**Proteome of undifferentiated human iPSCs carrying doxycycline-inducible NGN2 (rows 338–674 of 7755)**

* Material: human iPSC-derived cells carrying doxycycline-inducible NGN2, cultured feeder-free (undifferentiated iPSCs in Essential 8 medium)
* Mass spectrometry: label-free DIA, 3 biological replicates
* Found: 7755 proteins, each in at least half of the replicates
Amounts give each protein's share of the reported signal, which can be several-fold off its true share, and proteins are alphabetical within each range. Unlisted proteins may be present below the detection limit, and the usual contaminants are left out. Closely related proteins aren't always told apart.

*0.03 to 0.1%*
AAAS; AASS; ABCF1; ABRACL; ACAA2; ACIN1; ACLY; ACSL3; ACTN4; ADH5; AHSA1; AKR1B1; ALDH18A1; ALYREF; ANP32B; ANXA2; ANXA6; AP1B1; API5; ARPC3.
ARPC4; ATAD3A; ATP1B3; ATP2A2; ATP5F1C; ATP5MG; ATP5PB; ATP5PD; ATP5PO; BANF1; BCAT1; BOD1L1; BUB3; BZW1; C1QBP; CACYBP; CAD; CAND1; CAP1; CAPRIN1.
CAPZA1; CAPZB; CBR1; CBS; CBX3; CCAR2; CLTCL1; COPA; COPB2; COX5A; COX6C; CRABP1; CRMP1; CSDE1; CSTB; CTBP2; CTNNA1; CTSC; DARS1; DDB1.
DDT; DDX1; DDX18; DDX3X; DDX6; DHX15; DLAT; DLST; DNM2; DNMT3A; DPPA4; DSG2; DUT; DYNC1H1; EIF2S1; EIF3A; EIF3D; EIF3E; EIF3F; EIF3G.
EIF3I; EIF3K; EIF3M; EIF4E; EIF4G1; EIF4G2; EIF5; EIF6; ELAVL1; ELOB; EPRS1; ERH; ERP29; ETF1; FADS2; FARSB; FDFT1; FH; FKBP4; FUBP3.
FXR1; GART; GLDC; GLO1; GLUD1; GMPS; GNAI2; GNB1; GOT1; GSPT1; GTF2I; HADHB; HDAC1; HDAC2; HDGF; HDGFL2; HK1; HMGB3; HNRNPF; HNRNPR.
HNRNPUL2; HSD17B4; IARS1; IFITM3; IMMT; IPO4; IPO7; KARS1; LAMP1; LARP1; LARS1; LMAN2; LMNB2; LSM3; LSS; MAGOHB; MAT2A; MCM3; MCM4; MSH6.
MSN; MYBBP1A; MYL12B/MYL12A; MYL9; NAA15; NACA; NAP1L4; NARS1; NEDD8; NES; NME1; NOP2; NOP56; NUCKS1; NUDC; OAT; OLA1; PABPC4; PABPN1; PAFAH1B2.
PAFAH1B3; PARK7; PCNA; PDHA1; PDHB; PES1; PFAS; PFKL; PGRMC1; PLD3; PMPCB; POTEI; PPA1; PPP1CA; PPP2R1A; PRDX2; PRDX3; PRDX4; PRDX5; PRMT1.
PRPF19; PRPF8; PSMA1; PSMA3; PSMA4; PSMA5; PSMA6; PSMB4; PSMC1; PSMC2; PSMC3; PSMC4; PSMC5; PSMD1; PSMD11; PSMD13; PSMD3; PSMD4; PSMD8; PSPC1.
QARS1; RAB1B; RAB6A; RAC1; RAD23B; RALY; RANBP2; RANGAP1; RARS1; RBM14; RBM8A; RCC1; RHOC; RPL13A; RPL21; RPL34; RPL38; RPN2; RPS23; RPS29.
RPS5; RRBP1; RRP12; RSL1D1; RTCB; RUVBL1; SEC61B; SEPHS1; SEPTIN7; SEPTIN9; SF3A1; SF3A3; SF3B3; SLC16A1; SLC1A5; SLC25A1; SLC25A13; SLC25A3; SLC29A1; SLIRP.
SMARCA5; SMARCC1; SNRPA; SNRPA1; SNRPD1; SNRPE; SNRPG; SNU13; SPTAN1; SRM; SRRM2; SRRT; SRSF9; SSR4; SSRP1; ST13P4; STMN2; STOML2; STT3A; TALDO1.
TARDBP; TBCA; THRAP3; TLN1; TMED10; TMX1; TNPO1; TOMM40; TOP1; TPT1; TXNDC5; TXNL1; UBA1; UBE2D3/UBE2D2; UBE2K; UBE2L3; UGDH; UGP2; UQCRC1; UQCRFS1.
VARS1; YARS1; YWHAG; ZNF207.

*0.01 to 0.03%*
AARS1; ABCB6; ABCE1; ACACA; ACO2; AIMP1; APEH; ARF4; ARPC2; CDC5L; CHD4; CS; CYCS; ENY2; ETFA; EWSR1.
G3BP1; GCN1; GET3; HYOU1; ITGB1; KRAS; LAP3; LONP1; LSM4; LTA4H; MAP4; MAPRE1; MARS1; MTREX; NAT10; OGDH.
POR; PPP2CA; PRMT5; PSMB5; PSMD12; PSMD2; RAB18; RDH11; RPL37A; SF3B2; SFXN1; SNRNP40; SRP14; SSR1; SUMO1; TFAM.
TJP1; U2AF1; USO1; VPS35; XPO1.